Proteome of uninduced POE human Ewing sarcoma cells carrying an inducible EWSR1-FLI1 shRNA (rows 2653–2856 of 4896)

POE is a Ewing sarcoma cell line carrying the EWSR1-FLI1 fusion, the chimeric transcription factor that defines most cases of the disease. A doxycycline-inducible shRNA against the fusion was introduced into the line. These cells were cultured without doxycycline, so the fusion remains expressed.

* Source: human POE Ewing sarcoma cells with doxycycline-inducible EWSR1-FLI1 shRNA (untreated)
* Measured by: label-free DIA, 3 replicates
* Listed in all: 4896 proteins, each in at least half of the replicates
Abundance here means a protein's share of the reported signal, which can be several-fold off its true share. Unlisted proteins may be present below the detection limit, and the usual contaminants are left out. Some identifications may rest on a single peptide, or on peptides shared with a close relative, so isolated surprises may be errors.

GRIPAP1: 32 ppm; PIK3C2A: 32 ppm; NUP35: 32 ppm; AP2S1: 32 ppm; CEP192: 32 ppm; COL6A3: 32 ppm; SPRYD4: 32 ppm; ATAD1: 31 ppm; FNBP1L: 31 ppm; POLR1C: 31 ppm; ATP2C1: 31 ppm; VAMP3: 31 ppm; PRPSAP2: 31 ppm; CXADR: 31 ppm; ZC3H4: 31 ppm; CRLF3: 31 ppm; SLC4A1AP: 31 ppm; OXR1: 31 ppm; UBA3: 31 ppm; PPP1R9B: 31 ppm; STXBP2: 31 ppm; SENP3: 31 ppm; STX5: 31 ppm.
YTHDC1: 31 ppm; PPAN: 31 ppm; AFG2B: 31 ppm; PRAF2: 31 ppm; AARS2: 31 ppm; PTK2B: 31 ppm; TRAFD1: 31 ppm; LACTB2: 31 ppm; ACSS1: 31 ppm; LRSAM1: 31 ppm; MTR: 31 ppm; EXOSC7: 31 ppm; SLC35B2: 31 ppm; RSF1: 31 ppm; DNAJC10: 31 ppm; CHD1: 31 ppm; NEK9: 31 ppm; ARHGAP25: 31 ppm; NUBP2: 31 ppm; PHIP: 31 ppm; BRD4: 31 ppm; HEBP2: 31 ppm; LZIC: 31 ppm.
CERS2: 31 ppm; TAB1: 31 ppm; KIF3A: 31 ppm; IDH3G: 31 ppm; GTF3C5: 30 ppm; PSMG2: 30 ppm; PBRM1: 30 ppm; RAP1A: 30 ppm; ARID1B: 30 ppm; TXLNG: 30 ppm; THOC6: 30 ppm; UNC119B: 30 ppm; SPAG5: 30 ppm; HSPBP1: 30 ppm; KNTC1: 30 ppm; EHMT1: 30 ppm; TP53RK: 30 ppm; NAV1: 30 ppm; APOO: 30 ppm; NDUFB6: 30 ppm; MON2: 30 ppm; POGLUT3: 30 ppm; NDUFA7: 30 ppm.
DCAF1: 30 ppm; WDR33: 30 ppm; WDR26: 30 ppm; CBL: 30 ppm; GABPA: 30 ppm; EXOC6B: 30 ppm; TMEM214: 30 ppm; RHOB: 30 ppm; QKI: 30 ppm; HMBS: 30 ppm; RAB8A: 30 ppm; GRPEL1: 30 ppm; RIC1: 30 ppm; ILKAP: 30 ppm; SIPA1: 30 ppm; GMPPA: 30 ppm; MRPL28: 30 ppm; SCARB1: 30 ppm; CDK5RAP2: 30 ppm; IST1: 30 ppm; SIGMAR1: 30 ppm; UBE2S: 29 ppm; DNAJC1: 29 ppm.
UTP15: 29 ppm; RAB11B: 29 ppm; POLR3B: 29 ppm; RASA1: 29 ppm; GPATCH8: 29 ppm; LSG1: 29 ppm; ROCK2: 29 ppm; FXN: 29 ppm; DNAJB6: 29 ppm; PPIH: 29 ppm; CLCC1: 29 ppm; RBM5: 29 ppm; GDPD5: 29 ppm; RAPGEF6: 29 ppm; MORF4L1: 29 ppm; SH3GLB2: 29 ppm; GPAM: 29 ppm; MT-ATP6: 29 ppm; CD163L1: 29 ppm; POLR3A: 29 ppm; RPP30: 29 ppm; YLPM1: 29 ppm; MRPS18B: 29 ppm.
INTS1: 29 ppm; NOC3L: 29 ppm; MAPK8IP3: 29 ppm; CEP350: 29 ppm; PDLIM5: 29 ppm; WDR3: 29 ppm; HEXIM1: 29 ppm; ARPIN: 29 ppm; NEMF: 28 ppm; NOP16: 28 ppm; ACAP2: 28 ppm; CNOT9: 28 ppm; FAM171A2: 28 ppm; SPAG7: 28 ppm; PAXBP1: 28 ppm; CMAS: 28 ppm; LCMT1: 28 ppm; AHCYL1: 28 ppm; TOMM5: 28 ppm; BOLA2: 28 ppm; CADM4: 28 ppm; SLC25A22: 28 ppm; LRRC41: 28 ppm.
NPAT: 28 ppm; CEP152: 28 ppm; BICD2: 28 ppm; NUP188: 28 ppm; SLC25A10: 28 ppm; SUFU: 28 ppm; VRK1: 28 ppm; ITGB5: 28 ppm; UTP14A: 28 ppm; TRIM33: 28 ppm; DPP7: 28 ppm; RHEB: 28 ppm; NDUFA2: 28 ppm; POLA2: 28 ppm; MRPS26: 28 ppm; KDM3B: 28 ppm; MRPL48: 28 ppm; ATF7IP: 28 ppm; NECAP2: 28 ppm; ARHGEF6: 28 ppm; PURB: 28 ppm; NARS2: 27 ppm; HOMER3: 27 ppm.
NBAS: 27 ppm; GHDC: 27 ppm; PXDN: 27 ppm; FADS1: 27 ppm; MRPS30: 27 ppm; ALG5: 27 ppm; GNPAT: 27 ppm; CNTNAP1: 27 ppm; ANKS1A: 27 ppm; HYPK: 27 ppm; UBE3C: 27 ppm; ARID2: 27 ppm; PLK1: 27 ppm; ICAM1: 27 ppm; PRPF38A: 27 ppm; DDX49: 27 ppm; TRIM3: 27 ppm; CAST: 27 ppm; IGBP1: 27 ppm; EXOC6: 27 ppm; METTL13: 27 ppm; ALDH1B1: 27 ppm; ZC3H7B: 27 ppm.
FDFT1: 27 ppm; STX6: 27 ppm; BABAM1: 27 ppm; PEX14: 27 ppm; PEX5: 27 ppm; CNP: 27 ppm; TBC1D9B: 27 ppm; LPCAT3: 27 ppm; NT5DC1: 27 ppm; SERINC1: 27 ppm; CDK16: 27 ppm; PNP: 27 ppm; CEP290: 27 ppm; RAB3D: 27 ppm; WASF2: 27 ppm; DDX41: 27 ppm; SNX12: 26 ppm; GDAP1: 26 ppm; SACM1L: 26 ppm; PDCD6: 26 ppm.